CPT1A Carnitine O-palmitoyltransferase 1, liver isoform in Homo sapiens [P50416] (entries 1 to 250 of 1000)

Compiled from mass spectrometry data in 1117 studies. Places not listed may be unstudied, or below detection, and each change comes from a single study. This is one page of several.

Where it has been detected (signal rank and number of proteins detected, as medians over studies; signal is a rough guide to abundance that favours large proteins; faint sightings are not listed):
MDA-MB-415 cells: #94 of 4000 (1 study)
ME-1 cells: #130 of 5800 (1 study)
acute myeloid leukemia cells: #190 of 4300 (1 study)
MKN45 cells: #160 of 2400 (1 study)
peripheral blood AML blasts: #280 of 5500 (1 study)
peripheral blood leukemia cells: #290 of 5600 (3 studies, 230 to 380)
NUGC-4 cells: #180 of 2300 (1 study)
CaOV3 cells: #270 of 5000 (1 study)
OE19 cells: #240 of 3200 (1 study)
AML blasts: #330 of 5800 (2 studies, 270 to 400)
jejunal enterocytes: #370 of 6200 (1 study)
VL-17A cells: #380 of 6100 (1 study)
BPH1 cells: #200 of 1600 (1 study)
peripheral blood leukocytes: #320 of 4100 (1 study)
monocytes (Homo sapiens with Zika virus): #270 of 2800 (1 study)
Hs 578T cells: #390 of 5800 (1 study)
colon goblet cells: #440 of 6800 (1 study)
KBM-7 cells: #470 of 7500 (1 study)
mammary xenograft tumor (Homo sapiens with Mus musculus): #480 of 8100 (1 study)
internal thoracic artery endothelial cells: #300 of 3000 (1 study)
MDA-MB-435 cells: #250 of 2000 (1 study)
jejunal mucosa: #460 of 6400 (1 study)
NIH:OVCAR-3 cells: #400 of 4900 (1 study)
CD34+ bone marrow cells: #380 of 4100 (1 study)
leukemic stem/progenitor cells: #540 of 7800 (1 study)
cervical squamous cell carcinoma cells: #490 of 6300 (1 study)
kidney cortex: #430 of 4600 (2 studies, 210 to 640)
VM-Cub-1 cells: #310 of 2400 (1 study)
bile duct: #430 of 4600 (1 study)
liver spheroids: #400 of 3700 (2 studies, 360 to 440)
LS180 cells: #690 of 11000 (1 study)
NCI-H292 cells: #300 of 2000 (1 study)
intestinal organoid monolayers (Homo sapiens with microbial community): #540 of 6300 (1 study)
small intestine epithelium: #200 of 890 (1 study)
endothelial cells: #470 of 4300 (1 study)
mobilized peripheral blood CD34+ cells: #650 of 8300 (1 study)
SW1463 cells: #670 of 8600 (1 study)
hepatocytes: #440 of 3500 (7 studies, 280 to 990)
enteroids: #600 of 6300 (1 study)
TT cells: #680 of 8100 (1 study)
SNU-387 cells: #600 of 6300 (2 studies, 320 to 890)
ileal surface epithelium: #250 of 1100 (1 study)
kidney tubulointerstitium: #630 of 6800 (1 study)
OCI-AML5 cells: #580 of 5900 (1 study)
UT-7 cells: #580 of 5900 (1 study)
lung microvascular endothelial cells: #520 of 4600 (1 study)
THP-1 macrophages (Homo sapiens with Vaccinia virus): #660 of 7200 (1 study)
KYSE-270 cells: #720 of 8300 (1 study)
bladder cancer cell lines: #560 of 4900 (1 study)
valve interstitial cells: #710 of 7600 (1 study)
SK-BR-3 cells: #610 of 5600 (3 studies, 290 to 3700)
ileum: #480 of 3500 (1 study)
hepatic stellate cells: #660 of 6400 (1 study)
blood: #480 of 3400 (1 study)
MEG-01 cells: #720 of 7300 (2 studies, 400 to 1000)
cultured cancer cells: #770 of 8300 (1 study)
LS1034 cells: #750 of 7900 (1 study)
MCF7 and T47D cells: #730 of 7400 (1 study)
PLB-985 cells: #650 of 5900 (1 study)
NB1 cells: #780 of 8300 (2 studies, 290 to 1300)
CD34+ hematopoietic stem/progenitor cells: #720 of 7000 (1 study)
low-density neutrophils: #490 of 3200 (1 study)
proximal tubular epithelial cells: #680 of 6400 (1 study)
N/TERT-1 keratinocytes: #710 of 6900 (1 study)
CD4+ CAR-T cells: #620 of 5100 (1 study)
adrenal gland: #690 of 6300 (3 studies, 630 to 1200)
KG-1 cells: #690 of 6000 (1 study)
KG-1a cells: #690 of 6000 (1 study)
endothelial colony forming cells: #810 of 8300 (1 study)
Panc-1 cells: #670 of 5600 (8 studies, middle half 570 to 1100)
liver sinusoidal endothelial cells: #740 of 6800 (1 study)
ML-2 cells: #680 of 5800 (1 study)
AML cells: #700 of 6000 (3 studies, 290 to 1100)
intrahepatic cholangiocarcinoma cell lines: #480 of 2700 (1 study)
T47D cells: #570 of 3800 (7 studies, 310 to 1000)
jejunal enteroids: #770 of 6700 (1 study)
intermediate monocytes: #600 of 4100 (1 study)
platelets: #520 of 3100 (7 studies, 430 to 1300)
KM12C cells: #780 of 6800 (1 study)
SET-2 cells: #730 of 5900 (1 study)
BT-474 cells: #750 of 6100 (3 studies, 110 to 2900)
HepAD38 cells: #640 of 4400 (1 study)
keratinocytes: #630 of 4300 (3 studies, 520 to 1200)
3D bone model: #560 of 3300 (1 study)
prostate cancer cells: #820 of 7100 (3 studies, 280 to 1300)
HL-60 cells: #600 of 3800 (5 studies, 350 to 770)
gastric cancer cell lines: #860 of 7500 (1 study)
NCM460 cells: #360 of 1300 (1 study)
kidney tubules: #700 of 5000 (1 study)
MDA-MB-231-LM2 cells: #750 of 5600 (1 study)
liver metastasis: #850 of 7000 (1 study)
colon mucosa: #620 of 3700 (4 studies, 370 to 690)
prostate tumor orthograft (Homo sapiens with Mus musculus): #550 of 3000 (1 study)
gingival fibroblasts (Homo sapiens with Human alphaherpesvirus 1): #730 of 5200 (1 study)
MOLM-13 cells: #710 of 4800 (4 studies, 460 to 1400)
liver: #700 of 4700 (21 studies, middle half 530 to 910)
Ewing sarcoma xenograft tumors (Homo sapiens with Mus musculus): #770 of 5600 (1 study)
patient-derived tumoroids: #860 of 6600 (1 study)
A549-hACE2 cells (Homo sapiens with Severe acute respiratory syndrome coronavirus 2): #870 of 6700 (1 study)
LNCaP AI cells: #870 of 6700 (1 study)
A549 cells (Homo sapiens with Human adenovirus C serotype 5): #800 of 5600 (1 study)
HCCLM3 cells: #820 of 5800 (1 study)
urothelial tumoroids: #660 of 3800 (1 study)
A549-hACE2 cells: #890 of 6700 (1 study)
SCaBER cells: #800 of 5400 (1 study)
blood platelets: #550 of 2600 (4 studies, 400 to 850)
NCI-H23 cells: #810 of 5400 (2 studies, 460 to 1100)
kidney endothelial cells: #1000 of 8500 (1 study)
SW1990 cells: #920 of 7000 (1 study)
OVSAHO cells: #780 of 5000 (1 study)
colon organoids: #810 of 5400 (2 studies, 700 to 920)
Huh7 cells: #940 of 7200 (7 studies, 360 to 6400)
LNCaP cells: #780 of 5000 (8 studies, middle half 660 to 980)
LM3 cells: #810 of 5300 (1 study)
mature monocyte-derived dendritic cells: #690 of 3800 (1 study)
bronchoalveolar lavage fluid: #760 of 4600 (1 study)
OVCAR-3 cells: #960 of 7300 (3 studies, 560 to 1500)
mature monocyte-derived dendritic cells (Homo sapiens with human herpesvirus 1): #690 of 3800 (1 study)
cardiac endothelial cells: #1000 of 8400 (1 study)
MCF7 cells: #730 of 4200 (34 studies, middle half 530 to 860)
ascending colon: #540 of 2300 (1 study)
peripheral blood mononuclear cells: #870 of 5900 (5 studies, 740 to 1100)
Huh1 cells: #870 of 5900 (2 studies, 450 to 1300)
pheochromocytoma cells: #680 of 3600 (1 study)
CD8+ CAR-T cells: #910 of 6400 (1 study)
RPMI-8226 cells: #800 of 4900 (3 studies, 620 to 820)
blood outgrowth endothelial cells: #1100 of 8300 (1 study)
pericytes: #950 of 6500 (1 study)
NCI-H2030 cells: #890 of 5600 (2 studies, 880 to 890)
primary hepatocytes: #830 of 4900 (3 studies, 680 to 970)
mature monocyte-derived dendritic cells (Homo sapiens with human herpesvirus 2): #740 of 3800 (1 study)
neuroepithelial stem cells: #680 of 3200 (1 study)
pancreatic cancer cells: #940 of 6300 (3 studies, 330 to 1300)
PC-3 cells: #910 of 5800 (10 studies, middle half 720 to 1100)
macrophages: #720 of 3600 (2 studies, 500 to 940)
lung endothelial cells: #1100 of 8500 (1 study)
BxPC-3 cells: #700 of 3300 (3 studies, 700 to 1200)
Mono-Mac-6 cells: #930 of 6000 (1 study)
astrocytes (Homo sapiens with Severe acute respiratory syndrome coronavirus 2): #900 of 5600 (1 study)
AsPC-1 cells: #760 of 4000 (3 studies, 660 to 1200)
U251 cells: #900 of 5400 (3 studies, 820 to 1700)
astrocytes (Homo sapiens with Human immunodeficiency virus 1 with Severe acute respiratory syndrome coronavirus 2): #920 of 5600 (1 study)
OCI-AML2 cells: #890 of 5200 (2 studies, 780 to 1000)
bone marrow: #770 of 3800 (2 studies, 590 to 940)
pleura: #920 of 5500 (1 study)
UM-UC-3 cells: #800 of 4100 (2 studies, 670 to 940)
terminal ileum: #490 of 1500 (1 study)
craniopharyngioma: #760 of 3600 (1 study)
metastatic pancreatic ductal adenocarcinoma tumor: #1100 of 7000 (1 study)
Capan-2 cells: #780 of 3700 (2 studies, 680 to 870)
HSMM-C3 cells: #820 of 4100 (1 study)
colorectal cancer organoids: #1000 of 6300 (2 studies, 790 to 1300)
MFM223 and MDA-MB-231 cells: #1100 of 6900 (1 study)
SNU-423 cells: #1100 of 6600 (1 study)
monocyte-derived mature dendritic cells (Homo sapiens with Human alphaherpesvirus 1): #810 of 3900 (1 study)
glioblastoma stem cells: #710 of 2900 (2 studies, 320 to 1100)
LOUCY cells: #790 of 3600 (1 study)
monocyte-derived mature dendritic cells: #820 of 3900 (1 study)
MV4-11 cells: #1100 of 6300 (6 studies, 800 to 1400)
colon: #870 of 4300 (8 studies, middle half 630 to 1200)
HSB-2 cells: #760 of 3300 (1 study)
SUIT-2.028 cells: #550 of 1700 (1 study)
brain endothelial cells: #1200 of 8500 (1 study)
podocytes: #720 of 2900 (1 study)
LS174T cells: #920 of 4700 (2 studies, 400 to 1400)
MRC-5 cells (Homo sapiens with Simian adenovirus Y25 with Severe acute respiratory syndrome coronavirus 2): #1000 of 5900 (1 study)
SW620 cells: #950 of 5000 (6 studies, 520 to 1200)
MM6 cells: #1000 of 5900 (1 study)
NUGC cells: #640 of 2200 (1 study)
hepatocyte spheroids: #760 of 3200 (3 studies, 500 to 800)
SKM-1 cells: #1000 of 6000 (1 study)
intestinal epithelial cell monolayers: #1000 of 5500 (1 study)
Calu-3 cells: #1200 of 7400 (2 studies, 1000 to 1300)
monocytes: #740 of 2900 (4 studies, 240 to 1200)
Kasumi-1 cells: #990 of 5200 (2 studies, 790 to 1200)
LX-2 cells: #1200 of 7300 (2 studies, 790 to 1600)
NALM-6 cells: #1200 of 8100 (1 study)
MRC-5 cells: #1100 of 5900 (1 study)
MDA-MB-468 cells: #1000 of 5600 (5 studies, 360 to 1300)
D283 Med cells: #1400 of 9600 (1 study)
monocyte-derived mature dendritic cells (Homo sapiens with Human alphaherpesvirus 2): #860 of 3900 (1 study)
thrombus: #480 of 1200 (1 study)
PSN1 cells: #1300 of 8900 (1 study)
HFF-1 cells (Homo sapiens with Human betaherpesvirus 5): #1000 of 5100 (1 study)
NCI-H660 cells: #1400 of 9500 (1 study)
liver endothelial cells: #1300 of 8400 (1 study)
myospheres: #700 of 2500 (1 study)
coronary artery endothelial cells: #780 of 3100 (3 studies, 360 to 1200)
H4 neuroglioma cells: #830 of 3500 (1 study)
astrocytes: #980 of 4800 (2 studies, 850 to 1100)
iPSC-derived endothelial cells: #1200 of 6700 (1 study)
mesangial cells: #1200 of 6800 (1 study)
KM12 cells: #1100 of 5500 (2 studies, 980 to 1100)
HFE145 cells: #700 of 2400 (1 study)
JJN-3 cells: #1300 of 8400 (1 study)
colorectal adenoma: #1000 of 5200 (2 studies)
MUTZ-3 cells: #930 of 4200 (1 study)
CD4+CCR6+ T cells: #1000 of 5000 (1 study)
VCaP cells: #1200 of 6300 (2 studies, 810 to 1500)
head and neck squamous cell carcinoma tumor: #1400 of 9200 (1 study)
urothelial tumor cells: #890 of 3700 (1 study)
LN-229 cells: #790 of 2900 (1 study)
THP-1 macrophages: #1000 of 4800 (8 studies, middle half 810 to 1200)
skin mast cells: #790 of 2900 (1 study)
SU.86.86 cells: #1300 of 7900 (1 study)
bone marrow leukemic blasts: #680 of 2200 (1 study)
HUVEC: #1100 of 6000 (7 studies, 360 to 1600)
BT-20 cells: #1100 of 6000 (2 studies, 1100 to 1200)
adipose tissue mast cells: #810 of 3000 (1 study)
proximal colon: #580 of 1600 (1 study)
tumor pericytes: #1100 of 5600 (1 study)
MOLT-16 cells: #860 of 3400 (1 study)
glioblastoma cells: #1200 of 6800 (4 studies, 700 to 2000)
LGG275 astrocytoma cells: #1100 of 5300 (1 study)
BT-549 cells: #1300 of 7000 (3 studies, 1200 to 1900)
osteoblasts: #1300 of 7100 (1 study)
thoracic aorta: #1200 of 6800 (1 study)
ovarian clear cell carcinoma cells: #1200 of 6100 (1 study)
Jurkat cells: #1200 of 6500 (15 studies, middle half 1100 to 1500)
heart left ventricle: #1300 of 6800 (2 studies, 1200 to 1300)
bone marrow stromal stem cells: #930 of 3700 (1 study)
synovial membrane: #1300 of 7000 (1 study)
transplanted colon organoids: #1100 of 4700 (1 study)
differentiated neurons: #880 of 3200 (1 study)
PEER cells: #900 of 3400 (1 study)
bone marrow plasma cells: #1100 of 4900 (2 studies, 1000 to 1100)
WM239A cells: #1300 of 7200 (1 study)
RH36 cells: #1000 of 4300 (1 study)
small airway: #800 of 2600 (1 study)
KM12L4a cells: #1200 of 5600 (1 study)
NCI-H838 cells: #870 of 3100 (1 study)
PEO1 cells: #1200 of 6300 (1 study)
HEL cells: #1200 of 5500 (1 study)
SW480 cells: #1300 of 6500 (9 studies, middle half 820 to 1400)
DAOY cells: #1200 of 5900 (2 studies, 890 to 1500)
A549-ACE2 cells: #1200 of 6000 (2 studies, 690 to 1800)
MKN cells: #740 of 2200 (1 study)
HEL92.1.7 cells: #1200 of 5800 (1 study)
brain microvascular endothelial cells: #1100 of 4900 (5 studies, 860 to 1300)
kidney: #900 of 3200 (7 studies, 310 to 1700)
MNT-1 cells: #1200 of 5800 (2 studies, 720 to 1700)
H292 cells: #660 of 1700 (1 study)
temporal artery: #1000 of 4200 (1 study)
A549-ACE2 cells (Homo sapiens with Severe acute respiratory syndrome coronavirus 2): #1200 of 6000 (2 studies, 640 to 1800)
SK-N-SH cells (Homo sapiens with Severe acute respiratory syndrome coronavirus 2): #1100 of 4600 (1 study)
granulosa cells: #1000 of 4000 (4 studies, 540 to 1400)
iPSC-derived cardioids: #1100 of 4600 (1 study)
SF188 cells: #860 of 2800 (1 study)
intestine: #790 of 2400 (2 studies, 110 to 1500)
A549 cells (Homo sapiens with Simian adenovirus Y25 with Severe acute respiratory syndrome coronavirus 2): #1300 of 6400 (1 study)